== Homo sapiens PLPP2, Phospholipid phosphatase 2 ==

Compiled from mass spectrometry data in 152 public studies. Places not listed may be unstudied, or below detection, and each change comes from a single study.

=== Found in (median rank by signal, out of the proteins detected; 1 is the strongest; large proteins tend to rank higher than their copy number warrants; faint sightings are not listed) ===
• KM12SM cells  #870 of 6700 (1 study)
• NCI-H2030 cells  #850 of 6200 (1 study)
• KM12C cells  #1100 of 6800 (1 study)
• jejunal enteroids  #1200 of 6700 (1 study)
• LS174T cells  #1200 of 6000 (1 study)
• colon organoids  #1600 of 7500 (1 study)
• SW1463 cells  #1900 of 8600 (1 study)
• Huh7 cells  #1900 of 6200 (3 studies, 1900 to 2000)
• LS180 cells  #2900 of 11000 (1 study)
• colon goblet cells  #2400 of 6800 (1 study)
• LPS141 cells  #2400 of 6600 (1 study)
• patient-derived tumoroids  #2500 of 6600 (1 study)
• prostate cancer organoids  #2700 of 7100 (1 study)
• GP2d cells  #2500 of 6200 (1 study)
• olfactory mucosa  #1900 of 3300 (1 study)
• enteroids  #2600 of 6300 (1 study)
• MKN45 cells  #1600 of 2400 (1 study)
• nasal epithelium ALI culture (Homo sapiens with Severe acute respiratory syndrome coronavirus 2)  #2200 of 4300 (1 study)
• Calu-3 cells (Homo sapiens with Severe acute respiratory syndrome coronavirus 2)  #2900 of 7400 (3 studies, 1200 to 4100)
• embryonic stem cells  #2900 of 7200 (1 study)
• nasal epithelium ALI culture  #2300 of 4300 (1 study)
• intestinal epithelial cell monolayers  #2600 of 5500 (1 study)
• KM12L4a cells  #2600 of 5600 (1 study)
• OE33 cells  #2600 of 5500 (1 study)
• K029A cells  #2800 of 6300 (1 study)
• KM12 cells  #2600 of 5500 (2 studies, 2500 to 2800)
• HCT116 cells  #3000 of 7200 (13 studies, middle half 2800 to 4100)
• transplanted colon organoids  #2600 of 4700 (1 study)
• NCI-H660 cells  #3600 of 9500 (1 study)
• glioblastoma cells  #2100 of 3200 (1 study)
• SK-OV-3 cells  #2600 of 4900 (1 study)
• MFM223 and MDA-MB-231 cells  #3200 of 6900 (1 study)
• intestinal organoid monolayers (Homo sapiens with microbial community)  #3100 of 6300 (1 study)
• BT-549 cells  #2200 of 3400 (1 study)
• HT-29 cells  #3500 of 8300 (4 studies, 2200 to 4600)
• LS1034 cells  #3400 of 7900 (1 study)
• MIA PaCa-2 cells  #3100 of 6400 (4 studies, 3100 to 3900)
• SK-MEL-147 cells  #3500 of 8000 (1 study)
• NB1 cells  #3600 of 8300 (2 studies, 2600 to 4700)
• H1299 cells  #3500 of 7500 (2 studies, 2000 to 4900)
• DLD-1 cells  #3800 of 8900 (3 studies, 2900 to 6200)
• A549 cells  #3400 of 7400 (10 studies, middle half 3000 to 4100)
• CaOV3 cells  #2800 of 5000 (1 study)
• Calu-3 cells  #3500 of 7400 (2 studies, 2500 to 4400)
• jejunal enterocytes  #3300 of 6200 (1 study)
• SW480 cells  #3500 of 6900 (3 studies, 2000 to 5500)
• A549-ACE2 cells (Homo sapiens with Severe acute respiratory syndrome-related coronavirus)  #3200 of 5700 (1 study)
• MCF-7 cells  #3700 of 7400 (7 studies, 2500 to 4900)
• A375R cells  #3200 of 5600 (1 study)
• cultured cancer cells  #3900 of 8300 (1 study)
• induced pluripotent stem cells  #3800 of 7800 (5 studies, 3000 to 5500)
• H441 cells  #3900 of 7700 (2 studies, 3700 to 4000)
• SW620 cells  #3600 of 6800 (1 study)
• HPAF-II cells  #3100 of 4900 (1 study)
• A549-ACE2 cells  #3400 of 6000 (2 studies, 3100 to 3800)
• MCF10A cells  #3800 of 7200 (3 studies, 3400 to 5600)
• UM-UC-3 cells  #3300 of 5200 (1 study)
• trophectoderm-like cells  #4300 of 8600 (1 study)
• SCaBER cells  #3400 of 5400 (1 study)
• PSN1 cells  #4400 of 8900 (1 study)
• A375 cells  #3900 of 7000 (6 studies, 3600 to 6100)
• A549 cells (Homo sapiens with Influenza A virus)  #4400 of 8800 (2 studies, 3100 to 5700)
• A549-ACE2 cells (Homo sapiens with Severe acute respiratory syndrome coronavirus 2)  #3600 of 6000 (2 studies, 3300 to 4000)
• LM3 cells  #3400 of 5300 (1 study)
• EGI-1 cells  #3600 of 5800 (1 study)
• Caco-2 cells (Homo sapiens with Severe acute respiratory syndrome coronavirus 2)  #4100 of 7400 (1 study)
• NT2-D1 cells  #3400 of 5000 (1 study)
• Caco-2 cells  #4100 of 7400 (1 study)
• jejunal mucosa  #3900 of 6400 (1 study)
• MDA-MB-468 cells  #4600 of 8800 (2 studies, 4500 to 4600)
• KYSE-270 cells  #4500 of 8300 (1 study)
• HT-1080 cells  #4700 of 8500 (2 studies, 4500 to 4800)
• LNCaP cells  #4000 of 6000 (1 study)
• A549 cells (Homo sapiens with Simian adenovirus Y25 with Severe acute respiratory syndrome coronavirus 2)  #4100 of 6400 (1 study)
• SU.86.86 cells  #4600 of 7900 (1 study)
• BT-20 cells  #4700 of 8100 (1 study)
• BLM cells  #4600 of 7700 (1 study)
• U2OS cells  #4600 of 7600 (5 studies, 2700 to 4900)
• EBC-1 cells  #4500 of 7100 (1 study)
• Ishikawa cells  #4400 of 6800 (1 study)
• HaCaT cells  #5100 of 9000 (2 studies, 4400 to 5800)
• MEL202 R625G-DEG cells  #4800 of 7900 (1 study)
• MDA-MB-231 cells  #4800 of 7800 (6 studies, 2400 to 6500)
• OECM-1 cells  #4400 of 6700 (1 study)
• ovarian tumor  #4800 of 7700 (2 studies, 3600 to 6100)
• gastric cancer cell lines  #4800 of 7500 (1 study)
• liver metastasis  #4700 of 7000 (1 study)
• RKO cells  #4900 of 7400 (1 study)
• SNU-C5 cells (Homo sapiens with Escherichia coli)  #5500 of 9100 (1 study)
• lung  #5500 of 8800 (1 study)
• SNU-C5 cells  #5300 of 8000 (1 study)
• iPSC-derived cardiomyocytes  #6400 of 11000 (1 study)
• HEK293 cells  #5500 of 8100 (1 study)
• SK-MEL-28 cells  #6900 of 11000 (1 study)

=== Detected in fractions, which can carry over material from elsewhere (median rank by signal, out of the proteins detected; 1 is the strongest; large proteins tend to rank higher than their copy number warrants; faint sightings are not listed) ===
• HCT116 cells, membranes  #720 of 3800 (1 study)
• SH-SY5Y cells, cell surface  #610 of 2300 (1 study)
• DOK cells, migrasomes  #610 of 2300 (1 study)

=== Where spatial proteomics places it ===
• plasma membrane  MRC-5 cells, fibroblasts, A549 cells

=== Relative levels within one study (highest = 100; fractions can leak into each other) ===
• biliary tract cancer cell lines 100, pancreas cancer cell lines 50, pleura cancer cell lines 47, esophagus cancer cell lines 43, down to haematopoietic and lymphoid cancer cell lines 5
• HCC38 cells 100, HCC1419 cells 87, MDA-MB-157 cells 77, HCC1143 cells 70, down to CAL-51 cells 34
• HCC2157 cells 100, HCC1599 cells 51, BT-549 cells 43, MDA-MB-468 cells 35, down to HCC1937 cells 30
• SK-MEL-3 cells 100, SK-MEL-1 cells 69, RPMI-7951 cells 57, SH-4 cells 46, down to A375 cells 37
• SK-MEL-147 cells 100, NCI-H2030 cells 64, BLM cells 52, MCF7 cells 51, down to SK-MEL-2 cells 11

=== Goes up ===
• human A375 melanoma cells | CR-1-31-B (10 nM, 36 h) vs DMSO | 1.7× (n=4)
• human BT-549 breast cancer cells vs human MCF-10A breast epithelial cells | BT-549 triple-negative breast cancer cells vs non-tumorigenic MCF-10A cells | 7.5× (n=9)
• human Calu-3 lung adenocarcinoma cells | ancestral SARS-CoV-2 (3 days) vs not infected | 1.5× (n=3)
• human Calu-3 lung adenocarcinoma cells | alpha variant SARS-CoV-2 (7 days) vs not infected | 1.6× (n=3)
• cultured human cells (FamC set) | Torin plus ATR inhibitor vs Torin alone | 1.4× (n=4)
• cultured human cells (FamB set) | Torin plus ATR inhibitor vs Torin alone | 1.3× (n=4)
• cultured human cells | STM METTL3 inhibitor vs DMSO | 1.4× (n=4)
• patient-derived GNS166 glioma stem cells cultured as adherent neural stem cell cultures | 5 µM FRB44 vs untreated | 1.5× (n=4)
• human HCT116 colorectal cancer cells | BRG1 knockout after 8 months vs early time point | 1.4× (n=2)
• human HT-1080 fibrosarcoma cells | miR-940 overexpression vs control pre-miR transfection | 1.6× (n=4)
• human induced pluripotent stem cells 201B7 vs human dermal fibroblasts HDF1388 in culture | iPSC 201B7 vs parental dermal fibroblasts | quantified only in iPSC (n=3)
• human K029A melanoma cells | chronic BRAF-inhibitor resistant vs parental, both DMSO-treated | 1.7× (n=3)
• lysosomes isolated by Lyso-IP from human K562 CRISPRi cells (total lysosomal extract) | MYLIP knockdown vs non-targeting control | 1.8× (n=3)
• human LNCaP cells | compound T (48 h) vs DMSO | 1.6× (n=3)
• lung tissue of non-small cell lung cancer patients | lung tumor vs normal tumor-adjacent tissue | 2.1× (n=25)
• human MCF7 breast cancer cells | long-term estrogen deprivation vs parental regular medium | 2.9× (n=3)
• human MDA-MB-231 breast cancer cells | palbociclib (7 days) vs DMSO, in serum-containing medium | 1.5× (n=2)
• human MDA-MB-231 breast cancer cells | palbociclib (7 days) vs DMSO, serum-free medium for the last 24 h | 1.3× (n=3)
• human MDA-MB-231 breast cancer cells vs human MCF-10A breast epithelial cells | MDA-MB-231 triple-negative breast cancer cells vs non-tumorigenic MCF-10A cells | 6.1× (n=9)
• human pancreatic ductal adenocarcinoma cells | sotorasib (5 days) vs DMSO | 1.5× (n=3)
• human SH-SY5Y neuroblastoma cells | differentiation for 10 days vs undifferentiated, wild type | 1.5× (n=3)

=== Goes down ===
• human 22Rv1 prostate cancer cells vs human RWPE-1 benign prostate epithelial cells | 22Rv1 prostate cancer cells vs benign RWPE-1 cells, both in MEM | quantified only in RWPE-1 MEM (n=3)
• human HT-29 colorectal adenocarcinoma cells | 25 µM mitragynine (24 h) vs DMSO vehicle | 1.7× (n=5)
• H9 human embryonic stem cells differentiating into induced neurons by NGN2 induction | day 1 vs day 0 of neuronal differentiation | 2.7× (n=2)
• H9 human embryonic stem cells differentiating into induced neurons by NGN2 induction | day 2 vs day 0 of neuronal differentiation | 12× (n=2)
• H9 human embryonic stem cells differentiating into induced neurons by NGN2 induction | day 4 vs day 0 of neuronal differentiation | 49× (n=2)
• H9 human embryonic stem cells differentiating into induced neurons by NGN2 induction | day 6 vs day 0 of neuronal differentiation | 100× (n=2); this study has 2 more such comparisons
• human iPSC-derived cells carrying doxycycline-inducible NGN2, cultured feeder-free | day 7 of neuronal induction vs undifferentiated iPSCs | quantified only in iPSC (n=3)
• human iPSC-derived cells carrying doxycycline-inducible NGN2, cultured feeder-free | day 14 of neuronal induction vs undifferentiated iPSCs | quantified only in iPSC (n=3)
• human induced pluripotent stem cells differentiated into keratinocytes in culture | day 17 of differentiation vs day 0 | 3.2× (n=5)
• human induced pluripotent stem cells differentiated into keratinocytes in culture | passage 0 vs day 17 of differentiation | quantified only in Day 17 (n=5)
• human jejunal enteroids derived from adult stem cells | apical-out suspension culture vs Matrigel culture, both in differentiation medium for 6 days | 2.2× (n=4)
• lysosomes isolated by Lyso-IP from human K562 CRISPRi cells (total lysosomal extract) | ATP6V1E1 knockdown vs non-targeting control | 1.3× (n=3)
• fresh-frozen tumour tissue from patients with liver or bile duct cancers | hepatocellular carcinoma vs intrahepatic cholangiocarcinoma on normal liver | 7.2× (n=6)
• human LM3 hepatocellular carcinoma cells | MALAT1 knockdown vs negative control | quantified only in control (n=3)
• human LNCaP prostate cancer cells vs human RWPE-1 benign prostate epithelial cells | LNCaP prostate cancer cells vs benign RWPE-1 cells, both in MEM | quantified only in RWPE-1 MEM (n=3)
• human MDA-MB-231 triple-negative breast cancer cells | cisplatin-resistant vs cisplatin-sensitive | 3.7× (n=3)
• human NCI-H510 small cell lung cancer cells with doxycycline-inducible ONECUT2 | ONECUT2 induction with doxycycline vs uninduced | 2.3× (n=4)
• human OMM2.5 uveal melanoma cells expressing Cas9 with a doxycycline-inducible CDS2 sgRNA | doxycycline-induced CDS2 knockout vs DMSO vehicle | 1.3× (n=3)
• human PC3 prostate cancer cells vs human RWPE-1 benign prostate epithelial cells | PC3 prostate cancer cells vs benign RWPE-1 cells, both in MEM | quantified only in RWPE-1 MEM (n=3)
• human induced pluripotent stem cell-derived retinal pigment epithelium monolayers | 12 h after enzymatic dissociation vs undissociated monolayer | 1.4× (n=3)
• human U251 glioblastoma cells under continuous temozolomide treatment | temozolomide for 6 days vs untreated | 1.7× (n=5)
• human UM-Chor1 chordoma cells expressing Cas9 | TBXT-inhibiting DARPin D4 vs control DARPin E3_5, both with IGFBP3 knockout | 1.8× (n=3)

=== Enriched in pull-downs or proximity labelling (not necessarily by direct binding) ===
• streptavidin pull-downs of newly synthesized extracellular matrix proteins from human NCI-H358 lung carcinoma cells grown in decellularized rat lung scaffolds | Ac4GalNAz-labelled pull-down vs vehicle (DMSO) pull-down | quantified only in scaffold Ac4GalNAz (n=3)
• streptavidin pull-downs of newly synthesized extracellular matrix proteins from human NCI-H358 lung carcinoma cell tumoroids | Ac4GalNAz-labelled pull-down vs vehicle (DMSO) pull-down | quantified only in tumoroid Ac4GalNAz (n=4)
• NeutrAvidin pull-downs from polarized human T84 cell monolayers on transwell inserts | basolateral biotinylated pull-down vs non-biotinylated background | 7.6× (n=4)

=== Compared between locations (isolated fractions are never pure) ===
• Homo sapiens A549 cells | late vs early endosomes, infected without amphotericin B | 1.6× higher (n=3)
• conditioned medium of human DiFi colorectal cancer cells | exomeres vs extracellular vesicle pellet, 2D culture | quantified only in EV pellet 2D (n=3)
• conditioned medium of human DiFi colorectal cancer cells | supermeres vs extracellular vesicle pellet, 2D culture | quantified only in EV pellet 2D (n=3)
• conditioned medium of human DiFi colorectal cancer cells grown in a 3D hollow-fiber bioreactor | non-vesicular fraction vs small EVs | 7.6× lower (n=4)
• Homo sapiens | immortalized HCMEC/D3 cells vs primary HBMVEC | 12× higher (n=3)
• Homo sapiens | KURAMOCHI vs CAOV3 cells | quantified only in CAOV3 (n=6)
• extracellular vesicles from human MDA-MB-231 breast cancer cells | MoVes vs small EVs | 1.9× higher (n=3)